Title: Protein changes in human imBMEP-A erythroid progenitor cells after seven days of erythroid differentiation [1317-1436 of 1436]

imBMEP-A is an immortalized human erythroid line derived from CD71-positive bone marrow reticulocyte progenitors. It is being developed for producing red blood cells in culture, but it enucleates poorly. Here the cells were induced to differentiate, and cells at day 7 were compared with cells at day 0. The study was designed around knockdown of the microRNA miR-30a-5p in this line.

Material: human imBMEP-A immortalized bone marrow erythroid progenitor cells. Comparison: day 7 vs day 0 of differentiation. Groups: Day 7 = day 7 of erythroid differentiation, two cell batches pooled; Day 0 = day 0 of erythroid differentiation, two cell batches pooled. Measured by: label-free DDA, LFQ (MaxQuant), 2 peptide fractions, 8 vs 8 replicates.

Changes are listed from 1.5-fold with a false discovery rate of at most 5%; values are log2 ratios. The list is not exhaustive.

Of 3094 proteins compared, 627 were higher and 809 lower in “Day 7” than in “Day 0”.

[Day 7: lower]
- NDUFB5: -0.8, 4/5 agree
- SNRPA1: -0.8, 8/8 agree
- MCM2: -0.8, 8/8 agree
- DHX29: -0.8, 6/7 agree
- RPL38: -0.8, 8/8 agree
- RPS17: -0.8, 8/8 agree
- CAD: -0.8, 8/8 agree
- RPL6: -0.8, 8/8 agree
- PPP4R3A: -0.8, 8/8 agree
- RPS8: -0.8, 8/8 agree
- RPS11: -0.8, 8/8 agree
- CCDC12: -0.8, 7/7 agree
- ATPAF2: -0.8, 7/8 agree
- ADISSP: -0.8, 8/8 agree
- MAT2A: -0.8, 8/8 agree
- CACYBP: -0.8, 8/8 agree
- NCBP1: -0.8, 7/8 agree
- PAF1: -0.8, 8/8 agree
- SNRPB2: -0.8, 7/7 agree
- SRP9: -0.8, 8/8 agree
- RPL36A: -0.8, 8/8 agree
- RRS1: -0.8, 8/8 agree
- BCCIP: -0.8, 8/8 agree
- RPL7A: -0.8, 8/8 agree
- DNTTIP2: -0.8, 8/8 agree
- YBX3: -0.8, 8/8 agree
- LSM12: -0.8, 8/8 agree
- RRP1: -0.8, 8/8 agree
- NSUN2: -0.8, 8/8 agree
- RPS27: -0.8, 8/8 agree
- NUP50: -0.8, 8/8 agree
- SNRNP200: -0.8, 7/8 agree
- EBNA1BP2: -0.8, 8/8 agree
- RPL32: -0.8, 8/8 agree
- TBCD: -0.8, 8/8 agree
- RPL28: -0.8, 8/8 agree
- STUB1: -0.8, 8/8 agree
- TUBA1C: -0.8, 8/8 agree
- RPL8: -0.8, 8/8 agree
- ACOT7: -0.8, 8/8 agree
- UBE2D3/UBE2D2: -0.8, 8/8 agree
- SUPT5H: -0.8, 8/8 agree
- WDR82: -0.8, 8/8 agree
- RPL17: -0.8, 8/8 agree
- VARS1: -0.8, 7/8 agree
- EHMT2: -0.8, 4/4 agree
- RBM22: -0.7, 6/8 agree
- BUD31: -0.7, 8/8 agree
- EIF3D: -0.7, 8/8 agree
- PTBP1: -0.7, 8/8 agree
- EIF3M: -0.7, 8/8 agree
- PAK2: -0.7, 8/8 agree
- COPB1: -0.7, 7/8 agree
- TRNT1: -0.7, 6/6 agree
- EFHD2: -0.7, 8/8 agree
- EIF3F: -0.7, 8/8 agree
- MRPL2: -0.7, 6/6 agree
- EIF5B: -0.7, 8/8 agree
- HSD17B4: -0.7, 8/8 agree
- RPS21: -0.7, 8/8 agree
- MATR3: -0.7, 8/8 agree
- EIF3A: -0.7, 8/8 agree
- NAA15: -0.7, 7/8 agree
- HNRNPU: -0.7, 8/8 agree
- FNBP4: -0.7, 7/7 agree
- ANXA11: -0.7, 8/8 agree
- PMPCB: -0.7, 8/8 agree
- GFPT1: -0.7, 8/8 agree
- RPL23A: -0.7, 8/8 agree
- BZW1: -0.7, 8/8 agree
- LDAH: -0.7, 6/6 agree
- KARS1: -0.7, 8/8 agree
- NUDT5: -0.7, 8/8 agree
- ELOC: -0.7, 6/6 agree
- MRPL46: -0.7, 4/4 agree
- RHEB: -0.7, 8/8 agree
- PSMA5: -0.7, 8/8 agree
- CDK9: -0.7, 7/8 agree
- AMPD2: -0.7, 4/4 agree
- CNOT2: -0.7, 6/6 agree
- CLPX: -0.7, 8/8 agree
- KPNA6: -0.7, 6/6 agree
- PDIA2: -0.7, 8/8 agree
- BTF3: -0.7, 8/8 agree
- PRPSAP2: -0.7, 8/8 agree
- RPL34: -0.7, 8/8 agree
- RALY: -0.7, 7/8 agree
- FASN: -0.7, 7/8 agree
- YBX1: -0.7, 7/8 agree
- PDCD4: -0.7, 8/8 agree
- SNRPN/SNRPB: -0.7, 8/8 agree
- RPS12: -0.7, 8/8 agree
- MRPS5: -0.7, 5/5 agree
- EIF4A3: -0.7, 8/8 agree
- RSRC2: -0.7, 8/8 agree
- RPL29: -0.6, 8/8 agree
- EIF3L: -0.6, 7/8 agree
- SLC29A1: -0.6, 8/8 agree
- U2AF2: -0.6, 8/8 agree
- SENP3: -0.6, 6/7 agree
- SSRP1: -0.6, 8/8 agree
- GPN1: -0.6, 5/5 agree
- NDUFV1: -0.6, 6/8 agree
- ARMCX3: -0.6, 7/7 agree
- NDUFS2: -0.6, 8/8 agree
- SUGT1: -0.6, 8/8 agree
- OAT: -0.6, 8/8 agree
- MRPL49: -0.6, 8/8 agree
- COPS6: -0.6, 7/8 agree
- MRPL39: -0.6, 8/8 agree
- RBM26: -0.6, 6/7 agree
- THNSL1: -0.6, 8/8 agree
- SRPRB: -0.6, 7/8 agree
- RBM17: -0.6, 8/8 agree
- SF3A3: -0.6, 8/8 agree
- THOC5: -0.6, 6/6 agree
- PCBP2: -0.6, 8/8 agree
- HNRNPAB: -0.6, 8/8 agree
- RANBP2: -0.6, 8/8 agree
- PAICS: -0.6, 8/8 agree